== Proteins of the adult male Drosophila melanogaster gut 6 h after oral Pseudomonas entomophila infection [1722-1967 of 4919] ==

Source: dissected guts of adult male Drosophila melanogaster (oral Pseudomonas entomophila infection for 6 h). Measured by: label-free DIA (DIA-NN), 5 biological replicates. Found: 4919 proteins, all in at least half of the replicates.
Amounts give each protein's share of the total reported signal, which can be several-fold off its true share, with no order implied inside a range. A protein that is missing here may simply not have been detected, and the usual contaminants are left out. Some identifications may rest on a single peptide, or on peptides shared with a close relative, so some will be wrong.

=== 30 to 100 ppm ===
Acat2 (Uncharacterized protein); Acbp7 (LD25952p); Acn (Acinus, isoform A); Acsx1L (Acyl-CoA synthetase X1 L); AdSL (Adenylosuccinate lyase); Alg2 (Alpha-1,3/1,6-mannosyltransferase ALG2); alien (COP9 signalosome complex subunit 2); Alp6 (Alkaline phosphatase); AMPKalpha (AMP-activated protein kinase alpha subunit, isoform A); anon-35F/36A (NIF3-like protein 1); Aos1 (Activator of SUMO 1); AP-2mu (Adaptor protein complex 2, mu subunit, isoform A); Apoltp (Apolipoprotein lipid transfer particle); Ar7 (FI19917p1); Arf6 (ADP-ribosylation factor 6); AspRS-m (Aspartyl-tRNA synthetase, mitochondrial, isoform D); Atox1 (Antioxidant 1 copper chaperone, isoform B); atpG (ATP synthase gamma chain) from Pseudomonas entomophila; BcDNA:RE57454 (GEO12560p1); BcDNA:RH54117 (Uncharacterized protein, isoform C); BG:DS01759.2 (Uncharacterized protein, isoform A); bif (Bifocal, isoform F); blp (Mitochondrial import inner membrane translocase subunit Tim16); bur (GMP synthase (glutamine-hydrolyzing)); c11.1 (C11.1, isoform A); CAH3 (Carbonic anhydrase 3, isoform A); CalpA/CalpB (Calpain-A).
caz (RNA-binding protein cabeza); CC4 (LD36501p); Cdep (Moesin/ezrin/radixin homolog 1); cert (Ceramide transfer protein); Cftr (CF transmembrane conductance regulator, isoform A); CG10616 (Protein odr-4 homolog); CG13096 (Ribosomal L1 domain-containing protein CG13096); CG15197 (LP13185p); CG17931 (Putative SERF-like protein); CG30291 (CDK5RAP3 protein homolog); CG31035 (WD repeat-containing protein 44); CG31879 (LD45607p); CG5382 (Zinc finger protein-like 1 homolog); CG7611 (WD repeat-containing protein 26 homolog); CG7872 (DnaJ homolog subfamily C member 25 homolog); CG8230 (Dymeclin); ClpP (ATP-dependent Clp protease proteolytic subunit); Creld (RE58433p); Cul2 (Cullin 2, isoform A); Cul4 (Cullin 4, isoform A); Cyp6a18 (Probable cytochrome P450 6a18); cyri (GH09096p); Dbp80 (DEAD-box helicase Dbp80); DCTN4-p62 (Dynactin 4, p62 subunit); Dera (Deoxyribose-phosphate aldolase); DmelL2 (FI01825p); Dmel\CG10550 (Uncharacterized protein, isoform B).
Dmel\CG10560 (GH11066p); Dmel\CG10565 (DnaJ homolog subfamily C member 2); Dmel\CG11811 (Guanylate kinase); Dmel\CG11835 (Transcription factor BTF3); Dmel\CG1416 (LD43819p); Dmel\CG15533 (Sphingomyelin phosphodiesterase); Dmel\CG15717 (CG15717-PA); Dmel\CG16772 (FI17342p1); Dmel\CG17691 (2-oxoisovalerate dehydrogenase subunit beta, mitochondrial); Dmel\CG18081 (Zinc finger protein 706); Dmel\CG18135 (Glycerophosphocholine phosphodiesterase); Dmel\CG2246 (GH23275p); Dmel\CG2680 (RE47284p); Dmel\CG3097 (RE43153p); Dmel\CG31102 (Uncharacterized protein, isoform B); Dmel\CG31436 (IP12392p); Dmel\CG44014 (Uncharacterized protein); Dmel\CG4829 (Uncharacterized protein, isoform B); Dmel\CG5107 (GH01257p); Dmel\CG5346 (FI07970p); Dmel\CG5577 (GH10306p); Dmel\CG5973 (HL01515p); Dmel\CG6012 (MIP25013p); Dmel\CG6707 (Phosphatidylinositol-4,5-bisphosphate 4-phosphatase); Dmel\CG6834 (FI23918p1); Dmel\CG7071 (RE40914p); Dmel\CG7460 (Uncharacterized protein, isoform B).
Dmel\CG7702 (LP06937p); Dmel\CG7789 (3'(2'),5'-bisphosphate nucleotidase 1); Dmel\CG7900 (Amidase domain-containing protein); Dmel\CG8034 (Uncharacterized protein, isoform A); Dmel\CG8728 (Mitochondrial-processing peptidase subunit alpha); Dmel\CG8993 (GEO01508p1); Dmel\CG9399 (Mitochondrial pyruvate carrier); Dmel\CG9775 (RE74585p); DmTOM1 (GH05942p); dnd (ADP-ribosylation factor-like protein 3); Dpck (Dephospho-CoA kinase); Dpm1 (Dolichol-phosphate mannosyltransferase subunit 1); Dref (DNA replication-related element factor, isoform A); eas (Ethanolamine kinase); Efr (Endoplasmic reticulum GDP-fucose transporter); EG:63B12.11 (GEO02601p1); Egm (Complex I assembly factor Egm, mitochondrial); eIF3f1 (Eukaryotic translation initiation factor 3 subunit F-1); eIF5 (Eukaryotic translation initiation factor 5); eIF6 (Eukaryotic translation initiation factor 6); elm (Ethanol sensitive with low memory, isoform A); Elp5 (Elongator complex protein 5); EndoGI (Endonuclease G inhibitor, isoform A); eRF1 (Eukaryotic peptide chain release factor subunit 1); exu (Maternal protein exuperantia); FBgn (CG6094 protein); fbl (Fumble).
Flo2 (Flotillin-2); frj (Membrane-bound acylglycerophosphatidylinositol O-acyltransferase frj); frr (Ribosome-recycling factor) from Pseudomonas entomophila; Fs(2)Ket (Importin subunit beta); galectin (Galectin); Galphas (G protein alpha s subunit); GATAe (GATAe, isoform A); Gdap1 (Gdap1, isoform A); Gga (Golgi-localized, gamma-adaptin ear containing, ARF binding protein); glmM (Phosphoglucosamine mutase) from Pseudomonas entomophila; GLS (Glutaminase); HDAC6 (Histone deacetylase 6, isoform G); hebe (GH10642p); HIPP1 (FI23914p1); Hmt-1 (ATP-binding cassette sub-family B member 6); HP1b (FI06908p); Hsp60C (60 kDa heat shock protein homolog 2, mitochondrial); Ide (Insulin-degrading enzyme); Ifrd1 (Interferon-related developmental regulator 1); ilvD (Dihydroxy-acid dehydratase) from Pseudomonas entomophila; infC (Translation initiation factor IF-3) from Pseudomonas entomophila; Jon25Bi (Jonah 25Bi); Jon99Cii/Jon99Ciii (Serine protease 1); KCNQ (KCNQ potassium channel, isoform F); Kdm5 (Lysine-specific demethylase 5); Ktl (GH08630p); l(1)G0196 (Inositol hexakisphosphate and diphosphoinositol-pentakisphosphate kinase).
l(2)gd1 (Coiled-coil and C2 domain-containing protein 1-like); Lis-1 (Lissencephaly-1 homolog); LManI (Alpha-mannosidase); Lrpprc2 (EG:BACN32G11.3 protein); LRR (Leucine-rich repeat, isoform F); mal (Molybdenum cofactor sulfurase); Mal-A4 (Alpha-glucosidase); Marf (Transmembrane GTPase Marf); me31B (ATP-dependent RNA helicase me31b); mEFG1 (Elongation factor G, mitochondrial); mEFTs (Elongation factor Ts, mitochondrial); metK (S-adenosylmethionine synthase) from Pseudomonas entomophila; mIF2 (FI21480p1); Mms19 (MMS19 nucleotide excision repair protein); Mpc1 (Mitochondrial pyruvate carrier 1); mRpL16 (39S ribosomal protein L16, mitochondrial); mRpL20 (Large ribosomal subunit protein bL20m); mRpL3 (Mitochondrial ribosomal protein L3); mRpL45 (Large ribosomal subunit protein mL45); mRpL49 (Large ribosomal subunit protein mL49); mRpL54 (Large ribosomal subunit protein mL54); mRpS17 (GEO07594p1); mRpS18B (28S ribosomal protein S18b, mitochondrial); mRpS35 (LD06441p); msn (Misshapen, isoform A); mTor (Serine/threonine-protein kinase mTor); murA (UDP-N-acetylglucosamine 1-carboxyvinyltransferase) from Pseudomonas entomophila.
Myo10A (Myosin 10A, isoform D); Myo28B1 (Myosin 28B1, isoform B); Naprt (Nicotinate phosphoribosyltransferase); NAT1 (NAT1, isoform D); Naxd (ATP-dependent (S)-NAD(P)H-hydrate dehydratase); Nepl15 (FI07649p); nmd (GH08677p); Noa36 (Zinc finger protein 330 homolog); nocte (LP18708p); nonA (Protein no-on-transient A); nop5 (Nucleolar protein 58); Npl4 (Nuclear protein localization protein 4 homolog); nrv2 (Sodium/potassium-transporting ATPase subunit beta-2); Nulp1 (BcDNA.GH11023); nuoC (NADH-quinone oxidoreductase subunit C/D) from Pseudomonas entomophila; Nup160 (Nuclear pore complex protein Nup160 homolog); Nup214 (Nuclear pore complex protein Nup214); out (BcDNA.LD28120); Pabp2 (Polyadenylate-binding protein 2); papi (Tudor and KH domain-containing protein homolog); PAPLA1 (LD21067p); Pbgs (Delta-aminolevulinic acid dehydratase); Pdk ([Pyruvate dehydrogenase (acetyl-transferring)] kinase, mitochondrial); Pfdn1 (GEO07746p1); pgk (Phosphoglycerate kinase) from Pseudomonas entomophila; Pi3K68D (LD28067p); pinta (Retinol-binding protein pinta).
Plap (Phospholipase A2 activator protein, isoform A); Pmi (Transmembrane protein 11 homolog, mitochondrial); PMP34 (Peroxisomal membrane protein 34, isoform A); Polr2A (DNA-directed RNA polymerase II subunit RPB1); ppnP (Pyrimidine/purine nucleoside phosphorylase) from Pseudomonas entomophila; PPO2 (Phenoloxidase 2); Prat2 (Amidophosphoribosyltransferase); Prip (MIP17260p); proS (Proline--tRNA ligase) from Pseudomonas entomophila; PSMG1 (Proteasome assembly chaperone 1); pyrG (CTP synthase) from Pseudomonas entomophila; RabGGTa (Geranylgeranyl transferase type-2 subunit alpha); Ras64B (Ras-like protein 2); ref(2)P (Protein ref(2)P); RH61753p (MICOS complex subunit MIC10); rho-4 (Rhomboid protease); RPA1 (Replication protein A 70 kDa DNA-binding subunit); RpLP2 (Large ribosomal subunit protein P2); RpS5b (Small ribosomal subunit protein uS7B); Rpt4R (AT06668p); Rs1 (RNA helicase); S-Lap1 (Cytosol aminopeptidase); sau (Golgi phosphoprotein 3 homolog sauron); Scox (AT19154p); sdk (Protein sidekick); sds22 (GH07711p); Sfxn2 (Sideroflexin-2).
shop (Sulfite oxidase, mitochondrial); sktl (Phosphatidylinositol 4-phosphate 5-kinase type-1 sktl); SmD1 (Probable small nuclear ribonucleoprotein Sm D1); SmD3 (Small nuclear ribonucleoprotein Sm D3); Snap24 (Synaptosomal-associated protein); snf (U1 small nuclear ribonucleoprotein A); spag (RNA polymerase II-associated protein 3); Spn42Dc (Serpin 42Dc, isoform A); sturkopf (Lipid droplet-associated hydrolase); Tango2 (Transport and Golgi organization protein 2); Tim23 (SD19278p); tko (Small ribosomal subunit protein uS12m); TM9SF2 (Transmembrane 9 superfamily member); TM9SF4 (Transmembrane 9 superfamily member); Tmem126 (Transmembrane protein 126); Top1 (DNA topoisomerase 1); Tsp42Ee (Tetraspanin); twf (Twinfilin); Ugt35B1 (UDP-glucuronosyltransferase); Urod (Uroporphyrinogen decarboxylase); vas/bel (ATP-dependent RNA helicase vasa); vimar (GTPase-GDP dissociation stimulator vimar); Vps60 (Charged multivesicular body protein 5); WASp (RE12101p); wol (Dolichyl-phosphate beta-glucosyltransferase); wuho (tRNA (guanine-N(7)-)-methyltransferase non-catalytic subunit wuho); Yip1d1 (Protein YIPF).
Yp2 (Vitellogenin-2); Zn72D (Zinc-finger protein at 72D, isoform B); ZnT86D (LD23375p).